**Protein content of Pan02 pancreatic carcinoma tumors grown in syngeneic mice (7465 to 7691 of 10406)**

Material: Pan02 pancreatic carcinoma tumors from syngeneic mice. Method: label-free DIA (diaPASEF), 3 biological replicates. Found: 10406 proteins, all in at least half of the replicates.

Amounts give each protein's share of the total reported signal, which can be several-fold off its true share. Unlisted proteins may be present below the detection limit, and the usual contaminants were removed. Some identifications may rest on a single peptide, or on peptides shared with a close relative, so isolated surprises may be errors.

Rank,Gene,Name,Amount (ppm),Detected in
7465,Runx3,Runt-related transcription factor 3,4.4,3/3
7466,Slc25a42,Mitochondrial coenzyme A transporter SLC25A42,4.4,3/3
7467,Bok,Bcl-2-related ovarian killer protein,4.4,3/3
7468,Q80WR5,UPF0688 protein C1orf174 homolog,4.4,3/3
7469,Med28,Mediator of RNA polymerase II transcription subunit 28,4.4,3/3
7470,Cnot6,CCR4-NOT transcription complex subunit 6,4.4,3/3
7471,Blm,RecQ-like DNA helicase BLM,4.4,3/3
7472,Znf22,Zinc finger protein 22,4.4,3/3
7473,Dhx32,Putative pre-mRNA-splicing factor ATP-dependent RNA helicase DHX32,4.4,3/3
7474,Rnpepl1,Aminopeptidase RNPEPL1,4.4,3/3
7475,Setd2,Histone-lysine N-methyltransferase SETD2,4.4,3/3
7476,Itgb8,Integrin beta-8,4.4,3/3
7477,Klhl25,Kelch-like protein 25,4.4,3/3
7478,Lgr5,Leucine-rich repeat-containing G-protein coupled receptor 5,4.4,3/3
7479,Rnasel,2-5A-dependent ribonuclease,4.4,3/3
7480,Ino80c,INO80 complex subunit C,4.4,3/3
7481,Lancl3,LanC-like protein 3,4.4,3/3
7482,Sergef,Secretion-regulating guanine nucleotide exchange factor,4.4,3/3
7483,Usp11,Ubiquitin carboxyl-terminal hydrolase 11,4.4,3/3
7484,Apcdd1,Protein APCDD1,4.4,3/3
7485,Slc25a28,Mitoferrin-2,4.4,3/3
7486,Arf2,ADP-ribosylation factor 2,4.4,3/3
7487,Sema4b,Semaphorin-4B,4.3,3/3
7488,Zfx,Zinc finger X-chromosomal protein,4.3,3/3
7489,Lsm10,U7 snRNA-associated Sm-like protein LSm10,4.3,3/3
7490,Trim30a,Tripartite motif-containing protein 30A,4.3,3/3
7491,Spindoc,Spindlin interactor and repressor of chromatin-binding protein,4.3,3/3
7492,Npnt,Nephronectin,4.3,3/3
7493,Brca1,Breast cancer type 1 susceptibility protein homolog,4.3,3/3
7494,Hps1,BLOC-3 complex member HPS1,4.3,3/3
7495,Atr,Serine/threonine-protein kinase ATR,4.3,3/3
7496,Styk1,Tyrosine-protein kinase STYK1,4.3,3/3
7497,Tpd52l1,Tumor protein D53,4.3,3/3
7498,Eepd1,Endonuclease/exonuclease/phosphatase family domain-containing protein 1,4.3,3/3
7499,Smug1,Single-strand selective monofunctional uracil DNA glycosylase,4.3,3/3
7500,Prelid1,"PRELI domain-containing protein 1, mitochondrial",4.3,3/3
7501,Galnt3,Polypeptide N-acetylgalactosaminyltransferase 3,4.3,3/3
7502,Tlcd1,TLC domain-containing protein 1,4.3,3/3
7503,Cluap1,Clusterin-associated protein 1,4.3,3/3
7504,Fancd2,Fanconi anemia group D2 protein homolog,4.3,3/3
7505,Rem2,GTP-binding protein REM 2,4.3,3/3
7506,Srebf2,Sterol regulatory element-binding protein 2,4.3,3/3
7507,Ndel1,Nuclear distribution protein nudE-like 1,4.3,3/3
7508,Cep250,Centrosome-associated protein CEP250,4.3,3/3
7509,Rbks,Ribokinase,4.3,3/3
7510,Malt1,Mucosa-associated lymphoid tissue lymphoma translocation protein 1 homolog,4.3,3/3
7511,Hirip3,HIRA-interacting protein 3,4.3,3/3
7512,Gemin8,Gem-associated protein 8,4.3,3/3
7513,Slc22a21/Slc22a5,Solute carrier family 22 member 21,4.3,3/3
7514,Nbr1,Next to BRCA1 gene 1 protein,4.3,3/3
7515,Slc52a2,"Solute carrier family 52, riboflavin transporter, member 2",4.3,3/3
7516,Pik3ip1,Phosphoinositide-3-kinase-interacting protein 1,4.3,3/3
7517,Kif23,Kinesin-like protein KIF23,4.3,3/3
7518,Rsrc2,Arginine/serine-rich coiled-coil protein 2,4.3,3/3
7519,Ift122,Intraflagellar transport protein 122 homolog,4.3,3/3
7520,Nprl3,GATOR1 complex protein NPRL3,4.3,3/3
7521,Chd7,Chromodomain-helicase-DNA-binding protein 7,4.3,3/3
7522,Ap3b2,AP-3 complex subunit beta-2,4.3,3/3
7523,Rab3ip,Rab-3A-interacting protein,4.3,3/3
7524,Rgs3,Regulator of G-protein signaling 3,4.3,3/3
7525,Fchsd2,F-BAR and double SH3 domains protein 2,4.3,3/3
7526,Crybb1,Beta-crystallin B1,4.3,3/3
7527,Jmjd1c,Probable JmjC domain-containing histone demethylation protein 2C,4.3,3/3
7528,Cyfip2,Cytoplasmic FMR1-interacting protein 2,4.3,3/3
7529,Flt1,Vascular endothelial growth factor receptor 1,4.3,3/3
7530,Il6st,Interleukin-6 receptor subunit beta,4.3,3/3
7531,Banp,Protein BANP,4.3,3/3
7532,Ptp4a1,Protein tyrosine phosphatase type IVA 1,4.3,3/3
7533,Rb1,Retinoblastoma-associated protein,4.3,3/3
7534,Bbs2,BBSome complex member BBS2,4.2,3/3
7535,Gdpd5,Glycerophosphodiester phosphodiesterase domain-containing protein 5,4.2,3/3
7536,Afg2b,ATPase family gene 2 protein homolog B,4.2,3/3
7537,Ankrd2,Ankyrin repeat domain-containing protein 2,4.2,3/3
7538,Mmadhc,Cobalamin trafficking protein CblD,4.2,3/3
7539,Cd8b,T-cell surface glycoprotein CD8 beta chain,4.2,3/3
7540,Camsap2,Calmodulin-regulated spectrin-associated protein 2,4.2,3/3
7541,Prkd1,Serine/threonine-protein kinase D1,4.2,3/3
7542,Rrp7a,Ribosomal RNA-processing protein 7 homolog A,4.2,3/3
7543,Unc5b,Netrin receptor UNC5B,4.2,3/3
7544,Znf346,Zinc finger protein 346,4.2,3/3
7545,Fam120b,Constitutive coactivator of peroxisome proliferator-activated receptor gamma,4.2,3/3
7546,Tbc1d20,TBC1 domain family member 20,4.2,3/3
7547,Ly96,Lymphocyte antigen 96,4.2,3/3
7548,Znf148,Zinc finger protein 148,4.2,3/3
7549,Dnajc15,DnaJ homolog subfamily C member 15,4.2,3/3
7550,Topbp1,DNA topoisomerase 2-binding protein 1,4.2,3/3
7551,Ampd1,AMP deaminase 1,4.2,3/3
7552,Hnf1a,Hepatocyte nuclear factor 1-alpha,4.2,3/3
7553,Ebag9,Receptor-binding cancer antigen expressed on SiSo cells,4.2,3/3
7554,Ing5,Inhibitor of growth protein 5,4.2,3/3
7555,Ang,Angiogenin,4.2,3/3
7556,Panx1,Pannexin-1,4.2,3/3
7557,Unc119,Protein unc-119 homolog A,4.2,3/3
7558,Zbed3,Zinc finger BED domain-containing protein 3,4.2,3/3
7559,Cldn1,Claudin-1,4.2,3/3
7560,Emp1,Epithelial membrane protein 1,4.2,3/3
7561,Smpdl3a,Cyclic GMP-AMP phosphodiesterase SMPDL3A,4.2,3/3
7562,Trim36,E3 ubiquitin-protein ligase Trim36,4.2,3/3
7563,Dennd5a,DENN domain-containing protein 5A,4.2,3/3
7564,Plekhb2,Pleckstrin homology domain-containing family B member 2,4.2,3/3
7565,Acox2,Peroxisomal acyl-coenzyme A oxidase 2,4.2,2/3
7566,Gzmb,"Granzyme B(G,H)",4.2,3/3
7567,Jph2,Junctophilin-2,4.2,3/3
7568,Trappc14,Trafficking protein particle complex subunit 14,4.2,3/3
7569,Ift81,Intraflagellar transport protein 81 homolog,4.2,3/3
7570,Tent2,Poly(A) RNA polymerase GLD2,4.2,3/3
7571,Fbxl17,F-box/LRR-repeat protein 17,4.2,3/3
7572,Ifnar2,Interferon alpha/beta receptor 2,4.2,3/3
7573,Cenph,Centromere protein H,4.1,3/3
7574,Polr3k,DNA-directed RNA polymerase III subunit RPC10,4.1,3/3
7575,Rnf34,E3 ubiquitin-protein ligase RNF34,4.1,3/3
7576,Mtf2,Metal-response element-binding transcription factor 2,4.1,3/3
7577,Dynlt3,Dynein light chain Tctex-type 3,4.1,3/3
7578,Trnau1ap,tRNA selenocysteine 1-associated protein 1,4.1,3/3
7579,Pigq,Phosphatidylinositol N-acetylglucosaminyltransferase subunit Q,4.1,3/3
7580,Vegfa,"Vascular endothelial growth factor A, long form",4.1,3/3
7581,Lrrk2,Leucine-rich repeat serine/threonine-protein kinase 2,4.1,3/3
7582,Fgfr1,Fibroblast growth factor receptor 1,4.1,3/3
7583,Adra2a,Alpha-2A adrenergic receptor,4.1,3/3
7584,Gpr171,G-protein coupled receptor 171,4.1,3/3
7585,Arhgap42,Rho GTPase-activating protein 42,4.1,3/3
7586,Uqcc4,Ubiquinol-cytochrome c reductase complex assembly factor 4,4.1,3/3
7587,Btbd1,BTB/POZ domain-containing protein 1,4.1,3/3
7588,Naa11,N-alpha-acetyltransferase 11,4.1,3/3
7589,Map3k3,Mitogen-activated protein kinase kinase kinase 3,4.1,3/3
7590,Tipin,TIMELESS-interacting protein,4.1,3/3
7591,Q9DAY5,UPF0669 protein C6orf120 homolog,4.1,3/3
7592,Trak1,Trafficking kinesin-binding protein 1,4.1,3/3
7593,Kcnn4,Intermediate conductance calcium-activated potassium channel protein 4,4.1,3/3
7594,Tead2,Transcriptional enhancer factor TEF-4,4.1,2/3
7595,Dph6,Diphthine--ammonia ligase,4.1,3/3
7596,Mrtfb,Myocardin-related transcription factor B,4.1,3/3
7597,Wdr90,WD repeat-containing protein 90,4.1,3/3
7598,Fgd6,"FYVE, RhoGEF and PH domain-containing protein 6",4.1,3/3
7599,Nsrp1,Nuclear speckle splicing regulatory protein 1,4.1,3/3
7600,Tlr8,Toll-like receptor 8,4.1,3/3
7601,Polk,DNA polymerase kappa,4.1,3/3
7602,Cnot4,CCR4-NOT transcription complex subunit 4,4.1,3/3
7603,Csnk1g1,Casein kinase I isoform gamma-1,4.1,3/3
7604,Eif2ak3,Eukaryotic translation initiation factor 2-alpha kinase 3,4.1,3/3
7605,Mtrfr,Mitochondrial translation release factor in rescue,4.1,3/3
7606,Lcat,Phosphatidylcholine-sterol acyltransferase,4.1,3/3
7607,Edem1,ER degradation-enhancing alpha-mannosidase-like protein 1,4.1,3/3
7608,Psd4,PH and SEC7 domain-containing protein 4,4.1,3/3
7609,Prr11,Proline-rich protein 11,4.1,3/3
7610,Zwint,Outer kinetochore KNL1 complex subunit ZWINT,4.1,3/3
7611,Procr,Endothelial protein C receptor,4.1,3/3
7612,Bmpr1a,Bone morphogenetic protein receptor type-1A,4.1,3/3
7613,Usp12,Ubiquitin carboxyl-terminal hydrolase 12,4.1,3/3
7614,Il2rg,Cytokine receptor common subunit gamma,4.1,3/3
7615,Slc39a3,Zinc transporter ZIP3,4.1,3/3
7616,L3mbtl3,Lethal(3)malignant brain tumor-like protein 3,4.1,3/3
7617,Gpat3,Glycerol-3-phosphate acyltransferase 3,4,3/3
7618,Ahdc1,Transcription factor Gibbin,4,3/3
7619,Gemin6,Gem-associated protein 6,4,3/3
7620,Mettl21A,Protein N-lysine methyltransferase METTL21A,4,3/3
7621,Acot4,Peroxisomal succinyl-coenzyme A thioesterase,4,3/3
7622,Midn,Midnolin,4,3/3
7623,Pyroxd1,Pyridine nucleotide-disulfide oxidoreductase domain-containing protein 1,4,3/3
7624,Fktn,Ribitol-5-phosphate transferase FKTN,4,3/3
7625,Madd,MAP kinase-activating death domain protein,4,3/3
7626,Mblac2,Acyl-coenzyme A thioesterase MBLAC2,4,3/3
7627,Tmem234,Transmembrane protein 234,4,3/3
7628,Wdr19,WD repeat-containing protein 19,4,3/3
7629,Prss22,Brain-specific serine protease 4,4,3/3
7630,Khnyn,Protein KHNYN,4,3/3
7631,Nr2c2,Nuclear receptor subfamily 2 group C member 2,4,3/3
7632,Tank,TRAF family member-associated NF-kappa-B activator,4,3/3
7633,Qpct,Glutaminyl-peptide cyclotransferase,4,3/3
7634,Rab40c,Ras-related protein Rab-40C,4,3/3
7635,Prkd3,Serine/threonine-protein kinase D3,4,3/3
7636,Shld1,Shieldin complex subunit 1,4,2/3
7637,Rnf130,E3 ubiquitin-protein ligase RNF130,4,3/3
7638,Zdhhc16,Palmitoyltransferase ZDHHC16,4,3/3
7639,Unkl,Putative E3 ubiquitin-protein ligase UNKL,4,3/3
7640,Rab11fip2,Rab11 family-interacting protein 2,4,3/3
7641,B9d2,B9 domain-containing protein 2,4,3/3
7642,Rhbdd3,Rhomboid domain-containing protein 3,4,3/3
7643,Chst11,Carbohydrate sulfotransferase 11,4,3/3
7644,Ubxn2b,UBX domain-containing protein 2B,4,3/3
7645,Ppl,Periplakin,4,3/3
7646,Dusp19,Dual specificity protein phosphatase 19,4,3/3
7647,Cyp4b1,Cytochrome P450 4B1,4,3/3
7648,Slc15a3,Solute carrier family 15 member 3,4,3/3
7649,Rere,Arginine-glutamic acid dipeptide repeats protein,4,3/3
7650,Znf428,Zinc finger protein 428,4,3/3
7651,Pdk4,"[Pyruvate dehydrogenase (acetyl-transferring)] kinase isozyme 4, mitochondrial",4,3/3
7652,Ubxn8,UBX domain-containing protein 8,4,3/3
7653,Calhm2,Calcium homeostasis modulator protein 2,4,3/3
7654,Dlg5,Disks large homolog 5,4,3/3
7655,Riok2,Serine/threonine-protein kinase RIO2,4,3/3
7656,Traf4,TNF receptor-associated factor 4,4,3/3
7657,Orm1,Alpha-1-acid glycoprotein 1,4,3/3
7658,Snx25,Sorting nexin-25,4,3/3
7659,Mis18bp1,Mis18-binding protein 1,4,3/3
7660,Lzts2,Leucine zipper putative tumor suppressor 2,4,3/3
7661,Trdmt1,tRNA (cytosine(38)-C(5))-methyltransferase,4,3/3
7662,Rnf220,E3 ubiquitin-protein ligase Rnf220,4,3/3
7663,Prrc2b,Protein PRRC2B,3.9,3/3
7664,Limk2,LIM domain kinase 2,3.9,3/3
7665,Gpr137b,Integral membrane protein GPR137B,3.9,3/3
7666,Crlf2,Cytokine receptor-like factor 2,3.9,3/3
7667,Tfpt,TCF3 fusion partner homolog,3.9,3/3
7668,Kansl3,KAT8 regulatory NSL complex subunit 3,3.9,3/3
7669,Mrtfa,Myocardin-related transcription factor A,3.9,3/3
7670,Lipt1,"Lipoyl amidotransferase LIPT1, mitochondrial",3.9,3/3
7671,Mmp19,Matrix metalloproteinase-19,3.9,3/3
7672,Armcx3,Armadillo repeat-containing X-linked protein 3,3.9,3/3
7673,Prag1,Inactive tyrosine-protein kinase PRAG1,3.9,3/3
7674,Mtnd4l,NADH-ubiquinone oxidoreductase chain 4L,3.9,2/3
7675,Prss23,Serine protease 23,3.9,3/3
7676,Pros1,Vitamin K-dependent protein S,3.9,3/3
7677,Daxx,Death domain-associated protein 6,3.9,3/3
7678,Tcaf2,TRPM8 channel-associated factor 2,3.9,3/3
7679,Usp53,Ubiquitin carboxyl-terminal hydrolase 53,3.9,3/3
7680,Mtrf1l,"Peptide chain release factor 1-like, mitochondrial",3.9,3/3
7681,Ing4,Inhibitor of growth protein 4,3.9,3/3
7682,Rnf149,E3 ubiquitin-protein ligase RNF149,3.9,3/3
7683,Map3k6,Mitogen-activated protein kinase kinase kinase 6,3.9,3/3
7684,Slc43a1,Large neutral amino acids transporter small subunit 3,3.9,3/3
7685,Serac1,Protein SERAC1,3.9,3/3
7686,Grk5,G protein-coupled receptor kinase 5,3.9,3/3
7687,Hgf,Hepatocyte growth factor,3.9,3/3
7688,Dhx34,Probable ATP-dependent RNA helicase DHX34,3.9,3/3
7689,Prdm10,PR domain zinc finger protein 10,3.9,3/3
7690,Mis12,Protein MIS12 homolog,3.9,3/3
7691,Afap1l1,Actin filament-associated protein 1-like 1,3.9,3/3